## Bos taurus PDXP Chronophin

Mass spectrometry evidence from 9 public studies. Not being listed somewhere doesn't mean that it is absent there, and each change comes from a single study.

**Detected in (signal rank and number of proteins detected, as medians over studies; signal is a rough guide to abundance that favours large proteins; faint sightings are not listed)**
submandibular gland  #380 of 3100 (1 study)
vitreous humor  #480 of 1200 (1 study)
oocytes  #530 of 840 (1 study)
cerebral cortex  #660 of 1200 (1 study)
arcuate nucleus  #1600 of 4300 (1 study)
anterior pituitary  #1700 of 3800 (1 study)
kidney  #2300 of 5200 (1 study)
MDBK cells (Bos taurus with Caprine alphaherpesvirus 1)  #1800 of 3100 (1 study)
MDBK cells  #1800 of 3100 (1 study)
granulosa cells  #2600 of 4100 (1 study)